RPS29 Small ribosomal subunit protein uS14, Homo sapiens (entries 1 to 268 of 805)

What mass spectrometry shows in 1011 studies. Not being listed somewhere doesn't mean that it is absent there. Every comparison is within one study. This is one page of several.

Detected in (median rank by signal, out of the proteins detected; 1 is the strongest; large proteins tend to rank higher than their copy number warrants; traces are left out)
* Huh7 cells (Homo sapiens with Zika virus)  no. 40 of 1800 (1 study)
* Huh7 cells (Homo sapiens with Dengue virus)  no. 43 of 1800 (1 study)
* SK-N-BE(2)-C cells  no. 74 of 4700 (1 study)
* induced hepatocytes  no. 94 of 5900 (1 study)
* articular chondrocytes  no. 130 of 7200 (1 study)
* diffuse intrinsic pontine glioma cells  no. 80 of 2600 (1 study)
* SK-MEL-239 cells  no. 120 of 4700 (1 study)
* blastocyst  no. 150 of 5800 (1 study)
* EGI-1 cells  no. 160 of 5800 (1 study)
* germinal vesicle oocytes  no. 160 of 6000 (1 study)
* melanoma tumor  no. 110 of 2700 (1 study)
* HEK293T cells (Homo sapiens with Severe acute respiratory syndrome coronavirus 2)  no. 180 of 5200 (1 study)
* LPS141 cells  no. 220 of 8200 (1 study)
* Huh7 cells (Homo sapiens with Poliovirus)  no. 110 of 1800 (1 study)
* Merkel cell carcinoma xenograft tumor (Homo sapiens with Mus musculus)  no. 260 of 11000 (1 study)
* BLM cells  no. 230 of 7700 (1 study)
* HMEC-1 cells  no. 150 of 3300 (1 study)
* intervertebral disc (Homo sapiens with Mycobacterium tuberculosis)  no. 99 of 1400 (1 study)
* intrahepatic cholangiocarcinoma cell lines  no. 140 of 2700 (1 study)
* HEK293 Flp-In cells  no. 250 of 8400 (1 study)
* HT-1080 cells  no. 200 of 5000 (3 studies, 190 to 4900)
* NCI-H1975 cells  no. 260 of 7900 (1 study)
* SK-MEL-147 cells  no. 260 of 8000 (1 study)
* OPM-2 cells  no. 280 of 8100 (1 study)
* trophectoderm-like cells  no. 300 of 8600 (1 study)
* stratum corneum  no. 190 of 3500 (1 study)
* SK-MEL-2 cells  no. 290 of 8000 (1 study)
* HMy2.C1R cells  no. 280 of 7700 (1 study)
* iPSC-derived midbrain progenitor cells  no. 270 of 6700 (1 study)
* BE(2)-C cells  no. 240 of 5400 (2 studies, 210 to 280)
* LP-1 cells  no. 300 of 8100 (1 study)
* 2-cell embryo  no. 260 of 6100 (1 study)
* VL-17A cells  no. 270 of 6100 (1 study)
* A431 cells  no. 310 of 7900 (3 studies, 210 to 360)
* adrenal gland  no. 280 of 6300 (1 study)
* OCI cells  no. 190 of 2900 (1 study)
* differentiated SH-SY5Y cells  no. 140 of 1300 (1 study)
* NCI-H292 cells  no. 290 of 6000 (1 study)
* Flp-In 293 cells  no. 350 of 7700 (1 study)
* brain endothelial cells  no. 370 of 8500 (1 study)
* H1792 cells  no. 220 of 2900 (1 study)
* kidney endothelial cells  no. 380 of 8500 (1 study)
* oral squamous cell carcinoma  no. 280 of 4600 (1 study)
* head and neck squamous cell carcinoma tumor  no. 410 of 9200 (1 study)
* skin tumor  no. 340 of 6500 (1 study)
* LNCaP AI cells  no. 350 of 6700 (1 study)
* lung endothelial cells  no. 410 of 8500 (1 study)
* NCI-H2030 cells  no. 370 of 6500 (2 studies, 280 to 450)
* glioma stem cells  no. 330 of 5300 (2 studies, 120 to 540)
* microglia  no. 390 of 7200 (1 study)
* SK-HEP-1 cells  no. 280 of 3600 (1 study)
* blood outgrowth endothelial cells  no. 430 of 8300 (1 study)
* intervertebral disc  no. 180 of 1400 (1 study)
* OV81.2 cells  no. 420 of 7200 (1 study)
* LUHMES cells  no. 350 of 4700 (2 studies, 300 to 400)
* intestine  no. 260 of 2600 (1 study)
* HFF-1 cells (Homo sapiens with Monkeypox virus)  no. 280 of 3000 (1 study)
* liver endothelial cells  no. 480 of 8400 (1 study)
* ES-2 cells  no. 370 of 4800 (1 study)
* HK-2 cells  no. 360 of 4600 (2 studies, 250 to 470)
* A549-ACE2 cells (Homo sapiens with Severe acute respiratory syndrome-related coronavirus)  no. 420 of 5700 (1 study)
* NBL-S cells  no. 350 of 3900 (1 study)
* induced pluripotent stem cells  no. 480 of 7200 (17 studies, middle half 260 to 1500)
* cardiac endothelial cells  no. 520 of 8400 (1 study)
* patient-derived glioblastoma cells  no. 380 of 4100 (1 study)
* MD55A3 cells  no. 530 of 7700 (1 study)
* pancreatic stellate cells  no. 200 of 1000 (1 study)
* imBMEP-A cells  no. 360 of 3500 (1 study)
* AMO-1 cells  no. 390 of 3900 (2 studies, 360 to 420)
* aortic endothelial cells  no. 490 of 6100 (2 studies, 410 to 560)
* rectal cancer  no. 400 of 4000 (1 study)
* PSN1 cells  no. 600 of 8900 (1 study)
* MDA-MB-415 cells  no. 410 of 4000 (1 study)
* T cells  no. 410 of 4000 (5 studies, 350 to 1200)
* IGROV1 cells  no. 480 of 5200 (1 study)
* NLF cells  no. 400 of 3600 (1 study)
* QBI-293 cells  no. 560 of 7000 (1 study)
* skin organoid epidermis  no. 570 of 7100 (1 study)
* hematopoietic stem cells  no. 400 of 3500 (1 study)
* breast tumor  no. 400 of 3500 (4 studies, 140 to 1100)
* NIH:OVCAR-3 cells  no. 480 of 4900 (1 study)
* prostate cancer organoids  no. 580 of 7100 (1 study)
* HEL cells  no. 510 of 5500 (1 study)
* Huh7 xenograft tumor (Homo sapiens with Mus musculus)  no. 460 of 4400 (1 study)
* OV231 cells  no. 590 of 7200 (1 study)
* CD4+ CAR-T cells  no. 510 of 5100 (1 study)
* bronchial epithelial cells (Homo sapiens with Severe acute respiratory syndrome coronavirus 2)  no. 550 of 5400 (1 study)
* endothelial colony forming cells  no. 690 of 8300 (1 study)
* dermal fibroblasts  no. 580 of 5700 (7 studies, 270 to 960)
* MOLT-16 cells  no. 450 of 3400 (1 study)
* SCC-25 cells  no. 440 of 3300 (1 study)
* U-87 MG cells  no. 670 of 7400 (3 studies, 600 to 2600)
* bronchial epithelial cells (Homo sapiens with Severe acute respiratory syndrome-related coronavirus)  no. 580 of 5400 (1 study)
* T-ALL cells  no. 680 of 7500 (1 study)
* Expi293F cells  no. 470 of 3400 (1 study)
* NCI-H23 cells  no. 620 of 6100 (2 studies, 450 to 800)
* thoracic aorta  no. 660 of 6800 (1 study)
* H9 embryonic stem cells  no. 550 of 4600 (1 study)
* 22Rv1 cells  no. 580 of 5100 (7 studies, 130 to 1700)
* brain organoids (Homo sapiens with Oropouche virus)  no. 600 of 5200 (1 study)
* HPNE cells  no. 580 of 4900 (1 study)
* HEK293 cells  no. 630 of 5700 (44 studies, middle half 420 to 1300)
* alveolar type 2 epithelial cells  no. 430 of 2600 (1 study)
* pluripotent stem cells  no. 640 of 5600 (1 study)
* SW1463 cells  no. 780 of 8600 (1 study)
* coronary artery endothelial cells  no. 580 of 4800 (2 studies, 560 to 610)
* DAOY cells  no. 660 of 5900 (2 studies, 640 to 680)
* MelJuSo cells  no. 610 of 5000 (2 studies, 540 to 680)
* OVSAHO cells  no. 610 of 5000 (1 study)
* MEG-01 cells  no. 750 of 7300 (2 studies, 260 to 1200)
* BT-20 cells  no. 550 of 4000 (1 study)
* glioblastoma cells  no. 730 of 6800 (4 studies, 360 to 4200)
* CuFi-5 cells  no. 540 of 3700 (1 study)
* MV4-11 cells  no. 720 of 6300 (6 studies, 340 to 1200)
* OVCAR-3 cells  no. 780 of 7300 (3 studies, 190 to 2200)
* A375 cells  no. 680 of 5500 (13 studies, middle half 580 to 1300)
* OCI-AML5 cells  no. 700 of 5900 (1 study)
* P12-ICHIKAWA cells  no. 530 of 3300 (1 study)
* neural stem cells  no. 850 of 8400 (2 studies, 730 to 960)
* skeletal muscle myotubes  no. 550 of 3600 (1 study)
* H226 cells  no. 520 of 3100 (1 study)
* PC-3 cells  no. 790 of 7200 (6 studies, 370 to 3800)
* Ishikawa cells  no. 700 of 5400 (2 studies, 560 to 830)
* olfactory neuroepithelial cells  no. 520 of 2900 (1 study)
* iPSC-derived astrocytes  no. 790 of 6900 (3 studies, 560 to 860)
* SH-SY5Y cells  no. 810 of 7100 (12 studies, middle half 280 to 2200)
* SD-1 cells  no. 730 of 5700 (1 study)
* cardiac fibroblasts  no. 620 of 3900 (1 study)
* RH36 cells  no. 640 of 4300 (1 study)
* distal colon  no. 390 of 1600 (1 study)
* SW480 cells  no. 800 of 6500 (9 studies, middle half 570 to 1700)
* MCF7 cells  no. 680 of 4600 (24 studies, middle half 390 to 1500)
* Hep3B2.1-7 cells  no. 820 of 6600 (1 study)
* SK-BR-3 cells  no. 750 of 5600 (3 studies, 350 to 3700)
* SCC61 cells  no. 580 of 3300 (1 study)
* iPSC-derived midbrain dopaminergic neurons  no. 830 of 6800 (2 studies, 250 to 1400)
* HSB-2 cells  no. 580 of 3300 (1 study)
* Panc-1 cells  no. 740 of 5300 (7 studies, 140 to 3300)
* KM12L4a cells  no. 770 of 5600 (1 study)
* cardiac organoids  no. 740 of 5200 (2 studies, 620 to 860)
* astrocytes  no. 580 of 3200 (2 studies, 510 to 650)
* HSC-6 cells  no. 590 of 3200 (1 study)
* MIA PaCa-2 cells  no. 740 of 5100 (11 studies, middle half 500 to 1100)
* RS4;11 cells  no. 790 of 5800 (1 study)
* CD4+ T cells  no. 750 of 5200 (4 studies, 570 to 1200)
* MM.1S cells  no. 780 of 5600 (8 studies, middle half 350 to 1000)
* THP-1 cells  no. 780 of 5600 (12 studies, middle half 690 to 1100)
* iPSC-derived macrophages  no. 760 of 5300 (3 studies, 470 to 860)
* Jurkat cells  no. 830 of 6200 (17 studies, middle half 400 to 1600)
* MO3.13 cells  no. 400 of 1400 (2 studies, 360 to 450)
* HEK293T cells  no. 760 of 5100 (40 studies, middle half 450 to 1300)
* LS174T cells  no. 730 of 4700 (2 studies, 680 to 780)
* C3A cells  no. 630 of 3400 (1 study)
* intestinal organoid monolayers (Homo sapiens with microbial community)  no. 850 of 6300 (1 study)
* HAP1 cells  no. 900 of 7100 (10 studies, middle half 320 to 1600)
* HPDE cells  no. 540 of 2500 (1 study)
* HMC3 cells  no. 970 of 8100 (2 studies, 260 to 1700)
* Huh7 cells  no. 900 of 7000 (12 studies, middle half 660 to 2100)
* HCC1937 cells  no. 690 of 4100 (1 study)
* HT-29 cells  no. 920 of 7100 (6 studies, 68 to 2700)
* HEL92.1.7 cells  no. 830 of 5800 (1 study)
* keratinocytes  no. 700 of 4100 (6 studies, 92 to 1800)
* UT-7 cells  no. 840 of 5900 (1 study)
* proximal colon  no. 430 of 1600 (1 study)
* brainstem organoids  no. 600 of 3000 (1 study)
* pancreas  no. 560 of 2600 (5 studies, 69 to 1100)
* neural progenitor cells  no. 940 of 7300 (3 studies, 220 to 1200)
* SK-N-BE(2) cells  no. 890 of 6600 (2 studies, 560 to 1200)
* lymphoma cell lines  no. 1100 of 9100 (1 study)
* 2102Ep cells  no. 630 of 3200 (1 study)
* melanoma  no. 950 of 7300 (3 studies, 810 to 2400)
* colon cancer cells  no. 870 of 6100 (1 study)
* KURAMOCHI cells  no. 790 of 5100 (1 study)
* ACHN cells  no. 650 of 3400 (1 study)
* OE33 cells  no. 760 of 4600 (2 studies, 690 to 820)
* ChiPS4 cells  no. 700 of 3900 (1 study)
* hESC-derived organoids  no. 950 of 7200 (1 study)
* lung adenocarcinoma cells  no. 850 of 5600 (3 studies, 240 to 1000)
* BJ-5ta cells  no. 910 of 6400 (1 study)
* IMR-32 cells  no. 640 of 3200 (1 study)
* OCI-AML2 cells  no. 830 of 5200 (2 studies, 760 to 900)
* SUIT-2 cells  no. 550 of 2300 (2 studies, 460 to 640)
* HUVEC-CS cells  no. 890 of 5900 (1 study)
* CCRF-CEM cells  no. 710 of 3600 (1 study)
* AML cells  no. 910 of 6000 (3 studies, 57 to 3800)
* Caki-1 cells  no. 560 of 2300 (2 studies, 460 to 670)
* bone marrow mesenchymal stromal cells  no. 820 of 4800 (2 studies, 650 to 990)
* PEO1 cells  no. 940 of 6300 (1 study)
* Mono-Mac-6 cells  no. 910 of 6000 (1 study)
* H1688 cells  no. 550 of 2200 (1 study)
* intermediate monocytes  no. 760 of 4100 (1 study)
* HD-MB03 cells  no. 780 of 4300 (2 studies, 600 to 970)
* CD34+ hematopoietic stem/progenitor cells  no. 1000 of 7000 (1 study)
* epidermis  no. 460 of 1400 (2 studies, 310 to 600)
* monocyte-derived mature dendritic cells (Homo sapiens with Human alphaherpesvirus 2)  no. 750 of 3900 (1 study)
* 786-O cells  no. 560 of 2200 (1 study)
* mobilized peripheral blood CD34+ cells  no. 1100 of 8300 (1 study)
* adipose-derived stem cells  no. 680 of 3100 (1 study)
* DLD-1 cells  no. 790 of 4200 (8 studies, middle half 580 to 1600)
* MOLM-13 cells  no. 1100 of 7600 (2 studies, 730 to 1400)
* PLB-985 cells  no. 940 of 5900 (1 study)
* ascending colon  no. 580 of 2300 (1 study)
* SUM159PT cells  no. 920 of 5500 (3 studies, 150 to 3200)
* lung tumor  no. 1000 of 6600 (3 studies, 710 to 3200)
* bronchoalveolar lavage fluid  no. 840 of 4600 (1 study)
* SK-N-SH cells (Homo sapiens with West Nile virus)  no. 700 of 3200 (1 study)
* naive T cells  no. 920 of 5400 (1 study)
* Ramos cells  no. 840 of 4500 (5 studies, 34 to 1300)
* umbilical vein endothelial cells  no. 940 of 5600 (4 studies, 270 to 2200)
* activated CD4+ T cells  no. 740 of 3400 (1 study)
* ReN-derived astrocytes  no. 600 of 2300 (1 study)
* gastric cancer cell lines  no. 1100 of 7500 (1 study)
* ML-2 cells  no. 960 of 5800 (1 study)
* leukemic stem/progenitor cells  no. 1100 of 7800 (1 study)
* ALL-SIL cells  no. 730 of 3300 (1 study)
* RPTEC/TERT1 cells  no. 800 of 4000 (1 study)
* brain microvascular endothelial cells  no. 890 of 4900 (5 studies, 720 to 1600)
* foreskin fibroblasts  no. 700 of 3000 (3 studies, 320 to 3800)
* PEER cells  no. 750 of 3400 (1 study)
* tumor-associated macrophages  no. 880 of 4700 (2 studies, 730 to 1000)
* OCI-AML3 cells  no. 850 of 4300 (3 studies, 590 to 990)
* PL45 cells  no. 640 of 2500 (1 study)
* RKO cells  no. 940 of 5200 (9 studies, middle half 660 to 1700)
* THP-1 cells (Homo sapiens with Mycobacterium marinum)  no. 720 of 3100 (1 study)
* HSMM-C3 cells  no. 830 of 4100 (1 study)
* SK-N-SH cells (Homo sapiens with Japanese encephalitis virus)  no. 740 of 3200 (1 study)
* iPSC-derived dopaminergic neurons  no. 1200 of 8800 (1 study)
* HaCaT cells  no. 660 of 2500 (9 studies, middle half 600 to 930)
* HepG2 cells  no. 1100 of 6400 (18 studies, middle half 420 to 1600)
* U251 cells  no. 970 of 5400 (3 studies, 670 to 1400)
* CD8+ T cells  no. 700 of 2800 (2 studies, 570 to 820)
* A549-ACE2 cells  no. 1000 of 5700 (3 studies, 500 to 2000)
* Kasumi-1 cells  no. 960 of 5200 (2 studies, 930 to 990)
* A2780 cells  no. 1000 of 6100 (4 studies, 410 to 2300)
* HEK293T cells (Homo sapiens with Human immunodeficiency virus 1)  no. 380 of 800 (1 study)
* RPE1 cells  no. 730 of 3000 (6 studies, 230 to 3600)
* HPAF-II cells  no. 830 of 3800 (2 studies, 620 to 1000)
* HEK293A cells  no. 890 of 4400 (1 study)
* KM12 cells  no. 1000 of 5500 (2 studies, 130 to 1900)
* fibroblasts  no. 1000 of 6000 (4 studies, 610 to 5000)
* SK-N-SH cells  no. 780 of 3300 (1 study)
* ECRF24 cells  no. 780 of 3300 (1 study)
* Caki-2 cells  no. 780 of 3300 (1 study)
* U937 cells  no. 1000 of 5400 (6 studies, 280 to 3600)
* KARPAS-45 cells  no. 800 of 3400 (1 study)
* mesenchymal stem cells  no. 980 of 5100 (4 studies, 530 to 2400)
* HFF-1 cells  no. 950 of 4700 (4 studies, 360 to 3900)
* C1R cells  no. 650 of 2200 (1 study)
* KG-1 cells  no. 1100 of 6000 (1 study)
* LGG275 astrocytoma cells  no. 1000 of 5300 (1 study)
* SK-N-BE(2) cells (Homo sapiens with Human alphaherpesvirus 3)  no. 1000 of 5600 (1 study)
* A549-ACE2 cells (Homo sapiens with Severe acute respiratory syndrome coronavirus 2)  no. 1100 of 5700 (3 studies, 420 to 2200)
* low-grade serous ovarian carcinoma cell lines  no. 1000 of 5500 (1 study)
* cholangiocytes  no. 1200 of 7500 (1 study)
* JeKo-1 cells  no. 1000 of 5500 (1 study)
* induced regulatory T cells  no. 830 of 3500 (1 study)
* SK-OV-3 cells  no. 940 of 4400 (4 studies, 410 to 1100)
* HL-60 cells  no. 1100 of 5500 (2 studies, 730 to 1400)
* podocytes  no. 710 of 2400 (1 study)
* THP-1 cells (Homo sapiens with Semliki Forest virus)  no. 1000 of 4900 (1 study)
* Caco-2 cells  no. 980 of 4500 (5 studies, 490 to 2300)
* SNU-423 cells  no. 1200 of 6600 (1 study)
* bronchial epithelial cells  no. 990 of 4600 (2 studies, 640 to 1300)
* PL-21 cells  no. 1100 of 5700 (1 study)
* CD8+ CAR-T cells  no. 1200 of 6400 (1 study)
* terminal ileum  no. 580 of 1500 (1 study)
* CHLA-266 cells  no. 770 of 2700 (1 study)
* thymus  no. 820 of 3100 (1 study)